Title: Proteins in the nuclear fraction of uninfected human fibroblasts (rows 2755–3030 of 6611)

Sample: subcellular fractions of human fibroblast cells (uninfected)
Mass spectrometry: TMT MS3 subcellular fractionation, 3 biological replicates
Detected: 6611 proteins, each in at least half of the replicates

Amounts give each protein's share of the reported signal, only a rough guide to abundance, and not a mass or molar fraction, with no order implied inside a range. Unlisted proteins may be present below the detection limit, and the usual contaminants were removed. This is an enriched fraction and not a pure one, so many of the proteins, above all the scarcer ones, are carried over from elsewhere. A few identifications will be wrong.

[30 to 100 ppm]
Alpha-aminoadipic semialdehyde synthase, mitochondrial (AASS): annotated in: mitochondrion; Phosphatidylserine lipase ABHD16A (ABHD16A): annotated in: membrane; Arf-GAP with coiled-coil, ANK repeat and PH domain-containing protein 2 (ACAP2): annotated in: cell membrane and endosome membrane; Medium-chain acyl-CoA ligase ACSF2, mitochondrial (ACSF2): annotated in: mitochondrion; Agrin (AGRN): annotated in: secreted and extracellular space; Activator of 90 kDa heat shock protein ATPase homolog 1 (AHSA1): annotated in: cytoplasm and cytosol; Aminoacyl tRNA synthase complex-interacting multifunctional protein 1 (AIMP1): annotated in: nucleus and cytoplasm; GTP:AMP phosphotransferase AK3, mitochondrial (AK3): annotated in: mitochondrion; A-kinase anchor protein 11 (AKAP11): annotated in: cytoplasm and cytoskeleton; Alpha-1,3/1,6-mannosyltransferase ALG2 (ALG2): annotated in: endoplasmic reticulum; Cotranscriptional regulator ARB2A (ARB2A): annotated in: nucleus and cytoplasm; ADP-ribosylation factor GTPase-activating protein 1 (ARFGAP1): annotated in: cytoplasm and Golgi; Rho GTPase-activating protein 12 (ARHGAP12); ADP-ribosylation factor-like protein 8B (ARL8B): annotated in: late endosome membrane and lysosome; Armadillo repeat-containing protein 8 (ARMC8): annotated in: nucleus and cytoplasm; Actin-related protein 2/3 complex subunit 1A (ARPC1A): annotated in: cytoplasm and cytoskeleton; Tether containing UBX domain for GLUT4 (ASPSCR1): annotated in: endomembrane system and endoplasmic reticulum; V-type proton ATPase 116 kDa subunit a 2 (ATP6V0A2): annotated in: cell membrane and endosome membrane; Serine/threonine-protein kinase ATR (ATR): annotated in: nucleus and chromosome; Beta-2-microglobulin (B2M): annotated in: secreted and cell surface; Breast cancer anti-estrogen resistance protein 3 (BCAR3): annotated in: cytoplasm and cell junction; Branched-chain-amino-acid aminotransferase, mitochondrial (BCAT2): annotated in: mitochondrion; 2-oxoisovalerate dehydrogenase subunit beta, mitochondrial (BCKDHB): annotated in: mitochondrion; Bromodomain-containing protein 7 (BRD7): annotated in: nucleus and chromosome; Butyrophilin subfamily 2 member A1 (BTN2A1): annotated in: membrane; Ashwin (C2orf49): annotated in: nucleus.
UPF0461 protein C5orf24 (C5orf24); Coiled-coil domain-containing protein 50 (CCDC50): annotated in: cytoplasm; Coiled-coil domain-containing protein 90B, mitochondrial (CCDC90B): annotated in: mitochondrion; Cyclin-K (CCNK): annotated in: nucleus; Cyclin-T1 (CCNT1): annotated in: nucleus; CD59 glycoprotein (CD59): annotated in: cell membrane and secreted; Cdc42 effector protein 4 (CDC42EP4): annotated in: endomembrane system and cytoplasm; Cell division cycle-associated 7-like protein (CDCA7L): annotated in: cytoplasm and nucleus; Protein CDV3 homolog (CDV3): annotated in: cytoplasm; Cell migration-inducing and hyaluronan-binding protein (CEMIP): annotated in: nucleus and cytoplasm; Centromere protein I (CENPI): annotated in: nucleus and chromosome; Centrosomal protein of 290 kDa (CEP290): annotated in: cytoplasm and cytoskeleton; Centrosome-associated protein 350 (CEP350): annotated in: cytoplasm and cytoskeleton; Chromodomain-helicase-DNA-binding protein 9 (CHD9): annotated in: cytoplasm and nucleus; Cysteine and histidine-rich domain-containing protein 1 (CHORDC1); CDGSH iron-sulfur domain-containing protein 2 (CISD2): annotated in: endoplasmic reticulum and mitochondrion; CXADR-like membrane protein (CLMP): annotated in: cell junction and tight junction; CCR4-NOT transcription complex subunit 10 (CNOT10): annotated in: cytoplasm and nucleus; Conserved oligomeric Golgi complex subunit 3 (COG3): annotated in: Golgi; Conserved oligomeric Golgi complex subunit 7 (COG7): annotated in: Golgi; Cytochrome c oxidase subunit 6B1 (COX6B1): annotated in: mitochondrion; Very large A-kinase anchor protein (CRYBG3); Cleavage stimulation factor subunit 2 (CSTF2): annotated in: nucleus; CBP80/20-dependent translation initiation factor (CTIF): annotated in: cytoplasm and perinuclear region; Alpha-catulin (CTNNAL1): annotated in: cytoplasm and cytoskeleton; Copper homeostasis protein cutC homolog (CUTC): annotated in: cytoplasm and nucleus.
Cytochrome b5 type B (CYB5B): annotated in: mitochondrion; Death domain-associated protein 6 (DAXX): annotated in: cytoplasm and nucleus; Discoidin, CUB and LCCL domain-containing protein 1 (DCBLD1): annotated in: membrane; Protein diaphanous homolog 2 (DIAPH2): annotated in: cytoplasm and cytosol; Dynein axonemal assembly factor 5 (DNAAF5): annotated in: cytoplasm and dynein axonemal particle; DnaJ homolog subfamily B member 14 (DNAJB14): annotated in: endoplasmic reticulum and nucleus; DnaJ homolog subfamily C member 1 (DNAJC1): annotated in: endoplasmic reticulum and nucleus; DnaJ homolog subfamily C member 17 (DNAJC17): annotated in: cytoplasm and nucleus; DnaJ homolog subfamily C member 2 (DNAJC2): annotated in: nucleus and cytoplasm; Dedicator of cytokinesis protein 9 (DOCK9): annotated in: endomembrane system; Dipeptidyl peptidase 9 (DPP9): annotated in: cytoplasm and cytosol; Dr1-associated corepressor (DRAP1): annotated in: nucleus; Denticleless protein homolog (DTL): annotated in: nucleus and cytoplasm; Elongation factor-like GTPase 1 (EFL1); Ephrin-B2 (EFNB2): annotated in: cell membrane and cell junction; Protein EFR3 homolog A (EFR3A): annotated in: cell membrane and cytoplasm; Eukaryotic translation initiation factor 1A, X-chromosomal (EIF1AX): annotated in: cytoplasm; Eukaryotic translation initiation factor 1b (EIF1B); Eukaryotic translation initiation factor 2D (EIF2D): annotated in: cytoplasm; Elongin-C (ELOC): annotated in: nucleus; Splicing factor ESS-2 homolog (ESS2): annotated in: nucleus; Exosome complex component MTR3 (EXOSC6): annotated in: cytoplasm and nucleus; Tissue factor (F3): annotated in: membrane and secreted; Fatty acid desaturase 3 (FADS3): annotated in: endoplasmic reticulum; FAS-associated factor 1 (FAF1): annotated in: nucleus; Protein FAM91A1 (FAM91A1): annotated in: Golgi and cytoplasmic vesicle.
Fidgetin-like protein 1 (FIGNL1): annotated in: nucleus and cytoplasm; Peptidyl-prolyl cis-trans isomerase FKBP11 (FKBP11): annotated in: membrane; Formin-like protein 2 (FMNL2): annotated in: cytoplasm; Fos-related antigen 2 (FOSL2): annotated in: nucleus; Ribosome-releasing factor 2, mitochondrial (GFM2): annotated in: mitochondrion; Gamma-glutamyl hydrolase (GGH): annotated in: secreted and extracellular space; PDZ domain-containing protein GIPC1 (GIPC1): annotated in: cytoplasm and membrane; Glutaredoxin-3 (GLRX3): annotated in: cytoplasm and cytosol; Golgi phosphoprotein 3 (GOLPH3): annotated in: Golgi and mitochondrion; G patch domain-containing protein 1 (GPATCH1); Protein Aster-B (GRAMD1B): annotated in: endoplasmic reticulum and cell membrane; GRIP1-associated protein 1 (GRIPAP1): annotated in: early endosome membrane and recycling endosome membrane; Glycogen synthase kinase-3 beta (GSK3B): annotated in: cytoplasm and nucleus; Glutathione reductase, mitochondrial (GSR): annotated in: mitochondrion and cytoplasm; Holocytochrome c-type synthase (HCCS): annotated in: mitochondrion and membrane; 3-hydroxyisobutyryl-CoA hydrolase, mitochondrial (HIBCH): annotated in: mitochondrion; Heat shock 70 kDa protein 4L (HSPA4L): annotated in: cytoplasm and nucleus; Heat shock 70 kDa protein 6 (HSPA6); Hsp70-binding protein 1 (HSPBP1); U3 small nucleolar ribonucleoprotein protein IMP3 (IMP3): annotated in: nucleus and nucleolus; Importin-4 (IPO4): annotated in: cytoplasm and nucleus; Calcium-activated potassium channel subunit alpha-1 (KCNMA1): annotated in: cell membrane; Kinesin-like protein KIF1C (KIF1C): annotated in: cytoplasm and cytoskeleton; Lethal(3)malignant brain tumor-like protein 3 (L3MBTL3): annotated in: nucleus; Ragulator complex protein LAMTOR1 (LAMTOR1): annotated in: lysosome and late endosome membrane; Lethal(2) giant larvae protein homolog 1 (LLGL1): annotated in: early endosome membrane and Golgi.
Lysyl oxidase homolog 3 (LOXL3): annotated in: secreted and extracellular space; Protein LSM12 (LSM12): annotated in: cytoplasm; Multiple coagulation factor deficiency protein 2 (MCFD2): annotated in: endoplasmic reticulum and Golgi; Mediator of RNA polymerase II transcription subunit 4 (MED4): annotated in: nucleus; tRNA (guanine-N(7)-)-methyltransferase (METTL1): annotated in: nucleus; N(6)-adenosine-methyltransferase non-catalytic subunit METTL14 (METTL14): annotated in: nucleus; Lactadherin (MFGE8): annotated in: membrane and secreted; E3 ubiquitin-protein ligase MIB1 (MIB1): annotated in: cytoplasm and cytoskeleton; Calcium uptake protein 2, mitochondrial (MICU2): annotated in: mitochondrion; Mesoderm induction early response protein 1 (MIER1): annotated in: nucleus and cytoplasm; Protein MIX23 (MIX23); MMS19 nucleotide excision repair protein homolog (MMS19): annotated in: nucleus and cytoplasm; CDK-activating kinase assembly factor MAT1 (MNAT1): annotated in: nucleus; Protein MON2 homolog (MON2): annotated in: early endosome membrane; Large ribosomal subunit protein uL16m (MRPL16): annotated in: mitochondrion; Large ribosomal subunit protein uL2m (MRPL2): annotated in: mitochondrion; Large ribosomal subunit protein mL41 (MRPL41): annotated in: mitochondrion; Small ribosomal subunit protein uS10m (MRPS10): annotated in: mitochondrion; Small ribosomal subunit protein uS15m (MRPS15): annotated in: mitochondrion; Large ribosomal subunit protein mL66 (MRPS18A): annotated in: mitochondrion; Small ribosomal subunit protein mS25 (MRPS25): annotated in: mitochondrion; Metaxin-2 (MTX2): annotated in: mitochondrion; N-acetylneuraminate-9-phosphate synthase (NANS); Nuclear receptor coactivator 7 (NCOA7): annotated in: nucleus; NADH dehydrogenase [ubiquinone] 1 alpha subcomplex subunit 2 (NDUFA2): annotated in: mitochondrion; NADH dehydrogenase [ubiquinone] iron-sulfur protein 7, mitochondrial (NDUFS7): annotated in: mitochondrion.
Ubiquitin-like protein NEDD8 (NEDD8): annotated in: nucleus; Nucleolar protein 9 (NOP9); NPC intracellular cholesterol transporter 2 (NPC2): annotated in: secreted and endoplasmic reticulum; Neuroplastin (NPTN): annotated in: cell membrane and postsynaptic density; Glucocorticoid receptor (NR3C1): annotated in: cytoplasm and nucleus; Non-structural maintenance of chromosomes element 3 homolog (NSMCE3): annotated in: cytoplasm and nucleus; Inositol polyphosphate 5-phosphatase OCRL (OCRL): annotated in: cytoplasmic vesicle and phagosome membrane; Opioid growth factor receptor (OGFR): annotated in: cytoplasm and nucleus; Origin recognition complex subunit 4 (ORC4): annotated in: nucleus; Protein kinase C and casein kinase substrate in neurons protein 3 (PACSIN3): annotated in: cytoplasm and cell membrane; Phosphoprotein associated with glycosphingolipid-enriched microdomains 1 (PAG1): annotated in: cell membrane; Peptidyl-glycine alpha-amidating monooxygenase (PAM): annotated in: cytoplasmic vesicle and secretory vesicle membrane; Partitioning defective 3 homolog (PARD3): annotated in: cytoplasm and endomembrane system; Poly [ADP-ribose] polymerase 2 (PARP2): annotated in: nucleus and chromosome; PCI domain-containing protein 2 (PCID2): annotated in: cytoplasm and nucleus; PCNA-associated factor (PCLAF): annotated in: nucleus and cytoplasm; 28 kDa heat- and acid-stable phosphoprotein (PDAP1); Pyruvate dehydrogenase protein X component, mitochondrial (PDHX): annotated in: mitochondrion; [Pyruvate dehydrogenase (acetyl-transferring)] kinase isozyme 1, mitochondrial (PDK1): annotated in: mitochondrion; Phosphopentomutase (PGM2): annotated in: cytoplasm and cytosol; Phosphorylated adapter RNA export protein (PHAX): annotated in: nucleus and nucleoplasm; Urokinase-type plasminogen activator (PLAU): annotated in: secreted; Polymerase delta-interacting protein 2 (POLDIP2): annotated in: mitochondrion and nucleus; DNA-directed RNA polymerases I and III subunit RPAC1 (POLR1C): annotated in: nucleus and nucleolus; DNA-directed RNA polymerase, mitochondrial (POLRMT): annotated in: mitochondrion; Peptidyl-prolyl cis-trans isomerase C (PPIC): annotated in: cytoplasm.
Peptidyl-prolyl cis-trans isomerase D (PPID): annotated in: cytoplasm and nucleus; Peptidyl-prolyl cis-trans isomerase-like 1 (PPIL1): annotated in: nucleus; Serine/threonine-protein phosphatase PP1-beta catalytic subunit (PPP1CB): annotated in: cytoplasm and nucleus; Protein phosphatase 1 regulatory subunit 21 (PPP1R21): annotated in: early endosome; Protein phosphatase 1 regulatory subunit 7 (PPP1R7): annotated in: nucleus; Serine/threonine-protein phosphatase 4 regulatory subunit 3B (PPP4R3B): annotated in: cytoplasm and cytoskeleton; Serine/threonine-protein phosphatase 5 (PPP5C): annotated in: nucleus and cytoplasm; Guanine nucleotide-exchange factor SEC12 (PREB): annotated in: endoplasmic reticulum and nucleus; 5'-AMP-activated protein kinase catalytic subunit alpha-1 (PRKAA1): annotated in: cytoplasm and nucleus; Protein kinase C delta type (PRKCD): annotated in: cytoplasm and perinuclear region; Pre-mRNA-splicing factor 18 (PRPF18): annotated in: nucleus; Pre-mRNA-splicing factor 38A (PRPF38A): annotated in: nucleus; Proline-rich protein 11 (PRR11): annotated in: cytoplasm and nucleus; Serine protease 23 (PRSS23): annotated in: secreted; PH and SEC7 domain-containing protein 3 (PSD3): annotated in: cell membrane and cell projection; 26S proteasome non-ATPase regulatory subunit 8 (PSMD8); Pumilio homolog 2 (PUM2): annotated in: cytoplasm and cytoplasmic granule; Transcriptional activator protein Pur-alpha (PURA): annotated in: nucleus; Ras-related protein Rab-23 (RAB23): annotated in: cell membrane and cytoplasm; Ras-related protein Rab-35 (RAB35): annotated in: cell membrane and membrane; Ras-related protein Rab-8B (RAB8B): annotated in: cell membrane and cytoplasmic vesicle; Ras-related protein Ral-A (RALA): annotated in: cell membrane and cleavage furrow; Ras GTPase-activating protein 1 (RASA1): annotated in: cytoplasm; Ras association domain-containing protein 1 (RASSF1): annotated in: cytoplasm and cytoskeleton; Rho-related GTP-binding protein RhoG (RHOG): annotated in: cell membrane; Mitochondrial Rho GTPase 1 (RHOT1): annotated in: mitochondrion.
Rapamycin-insensitive companion of mTOR (RICTOR): annotated in: cell membrane and endoplasmic reticulum; Rho family-interacting cell polarization regulator 1 (RIPOR1): annotated in: cytoplasm and Golgi; Rho-related GTP-binding protein RhoE (RND3): annotated in: Golgi; Ribonuclease inhibitor (RNH1): annotated in: cytoplasm and nucleus; Ribosome production factor 1 (RPF1): annotated in: nucleus and nucleolus; Large ribosomal subunit protein eL38 (RPL38): annotated in: cytoplasm; Large ribosomal subunit protein P1 (RPLP1); Regulation of nuclear pre-mRNA domain-containing protein 1A (RPRD1A): annotated in: nucleus; Ras-responsive element-binding protein 1 (RREB1): annotated in: nucleus; Ribosomal RNA processing protein 36 homolog (RRP36): annotated in: nucleus and nucleolus; Replication termination factor 2 (RTF2): annotated in: chromosome; NAD(P)H oxidoreductase RTN4IP1, mitochondrial (RTN4IP1): annotated in: mitochondrion; Runt-related transcription factor 1 (RUNX1): annotated in: nucleus; RUS family member 1 (RUSF1): annotated in: membrane; Sterile alpha motif domain-containing protein 9-like (SAMD9L): annotated in: early endosome and mitochondrion; NAD(+) hydrolase SARM1 (SARM1): annotated in: cytoplasm and cell projection; Lysosome membrane protein 2 (SCARB2): annotated in: lysosome; Stromal cell-derived factor 2 (SDF2): annotated in: secreted; Secreted frizzled-related protein 1 (SFRP1): annotated in: secreted; SH2 domain-containing protein 4A (SH2D4A): annotated in: cytoplasm; SH3 domain-binding protein 1 (SH3BP1): annotated in: cell projection and cell junction; SLAIN motif-containing protein 2 (SLAIN2): annotated in: cytoplasm and cytoskeleton; Solute carrier family 12 member 4 (SLC12A4): annotated in: cell membrane; Neutral amino acid transporter B(0) (SLC1A5): annotated in: cell membrane and melanosome; Mitochondrial carnitine/acylcarnitine carrier protein (SLC25A20): annotated in: mitochondrion; Proton-coupled zinc antiporter SLC30A9, mitochondrial (SLC30A9): annotated in: mitochondrion and nucleus.
Solute carrier family 35 member G2 (SLC35G2): annotated in: cell membrane and cytoplasmic vesicle; Choline transporter-like protein 2 (SLC44A2): annotated in: cell membrane and mitochondrion; Nonsense-mediated mRNA decay factor SMG8 (SMG8); U4/U6.U5 small nuclear ribonucleoprotein 27 kDa protein (SNRNP27): annotated in: nucleus; Sorting nexin-27 (SNX27): annotated in: early endosome membrane and cytoplasm; Sorting nexin-29 (SNX29); Sorting nexin-3 (SNX3): annotated in: early endosome and cytoplasmic vesicle; Sorting nexin-5 (SNX5): annotated in: endosome and early endosome; Vinexin (SORBS3): annotated in: cell junction and cytoplasm; Sp110 nuclear body protein (SP110): annotated in: nucleus; Transcription factor Sp3 (SP3): annotated in: nucleus and pml body; Signal peptidase complex subunit 3 (SPCS3): annotated in: endoplasmic reticulum; Spectrin beta chain, non-erythrocytic 2 (SPTBN2): annotated in: cytoplasm and cytoskeleton; Protein SPT2 homolog (SPTY2D1): annotated in: nucleus and nucleolus; Signal recognition particle 19 kDa protein (SRP19): annotated in: cytoplasm and nucleus; SRSF protein kinase 1 (SRPK1): annotated in: cytoplasm and nucleus; SRSF protein kinase 2 (SRPK2): annotated in: cytoplasm and nucleus; Suppressor of tumorigenicity 7 protein (ST7): annotated in: membrane; Signal transducing adapter molecule 2 (STAM2): annotated in: cytoplasm and early endosome membrane; Signal transducer and activator of transcription 6 (STAT6): annotated in: cytoplasm and nucleus; STING ER exit protein (STEEP1): annotated in: cytoplasm and endoplasmic reticulum; Syntaxin-12 (STX12): annotated in: endosome membrane and Golgi; Small ubiquitin-related modifier 3 (SUMO3): annotated in: cytoplasm and nucleus; Pre-mRNA-splicing factor SYF2 (SYF2): annotated in: nucleus; Synaptojanin-1 (SYNJ1): annotated in: cytoplasm and perinuclear region; Transcriptional adapter 3 (TADA3): annotated in: nucleus.
Antigen peptide transporter 1 (TAP1): annotated in: endoplasmic reticulum; Protein TASOR 2 (TASOR2); TRPM8 channel-associated factor 1 (TCAF1): annotated in: cell membrane; Transcription elongation factor A protein-like 4 (TCEAL4): annotated in: nucleus; Ribosome quality control complex subunit TCF25 (TCF25): annotated in: nucleus and cytoplasm; Cytotoxic granule associated RNA binding protein TIA1 (TIA1): annotated in: nucleus and cytoplasm; TIR domain-containing adapter molecule 2 (TICAM2): annotated in: cytoplasm and Golgi; Complex I assembly factor TIMMDC1, mitochondrial (TIMMDC1): annotated in: mitochondrion; Serine/threonine-protein kinase tousled-like 2 (TLK2): annotated in: nucleus and nucleoplasm; Transmembrane emp24 domain-containing protein 5 (TMED5): annotated in: endoplasmic reticulum and Golgi; Transmembrane protein 87A (TMEM87A): annotated in: cell membrane and Golgi; Tumor necrosis factor receptor superfamily member 11B (TNFRSF11B): annotated in: secreted; TRAF2 and NCK-interacting protein kinase (TNIK): annotated in: nucleus and cytoplasm; Trinucleotide repeat-containing gene 6B protein (TNRC6B): annotated in: cytoplasm and p-body; Target of EGR1 protein 1 (TOE1): annotated in: nucleus and nucleolus; Tumor protein D54 (TPD52L2); Tropomyosin beta chain (TPM2): annotated in: cytoplasm and cytoskeleton; Tripartite motif-containing protein 3 (TRIM3): annotated in: cytoplasm and early endosome; E3 ubiquitin-protein ligase TRIM32 (TRIM32): annotated in: cytoplasm and mitochondrion; Thyroid receptor-interacting protein 6 (TRIP6): annotated in: cytoplasm and cytoskeleton; Tubulin gamma-2 chain (TUBG2): annotated in: cytoplasm and cytoskeleton; Gamma-taxilin (TXLNG): annotated in: nucleus and cytoplasm; Thioredoxin-interacting protein (TXNIP): annotated in: cytoplasm and nucleus; NEDD8-conjugating enzyme Ubc12 (UBE2M); Putative E3 ubiquitin-protein ligase UBR7 (UBR7); E3 ubiquitin-protein ligase UHRF2 (UHRF2): annotated in: nucleus and chromosome.
Uridine 5'-monophosphate synthase (UMPS); Vesicle transport protein USE1 (USE1): annotated in: endoplasmic reticulum; Ubiquitin carboxyl-terminal hydrolase 16 (USP16): annotated in: nucleus and cytoplasm; Ubiquitin carboxyl-terminal hydrolase 34 (USP34); Vasorin (VASN): annotated in: membrane and secreted; Prefoldin subunit 3 (VBP1): annotated in: cytoplasm and nucleus; Actin-binding protein WASF2 (WASF2): annotated in: cytoplasm and cytoskeleton; WD repeat and FYVE domain-containing protein 1 (WDFY1): annotated in: early endosome; Protein wntless homolog (WLS): annotated in: Golgi and cytoplasmic vesicle membrane; Protein Wnt-5b (WNT5B): annotated in: secreted and extracellular space; Exportin-4 (XPO4): annotated in: cytoplasm and nucleus; 14-3-3 protein eta (YWHAH); Zinc finger C3H1 domain-containing protein (ZFC3H1): annotated in: nucleus; Zinc finger protein 384 (ZNF384): annotated in: nucleus; E3 SUMO-protein ligase ZNF451 (ZNF451): annotated in: nucleus and pml body; Zinc finger protein 830 (ZNF830): annotated in: nucleus and chromosome.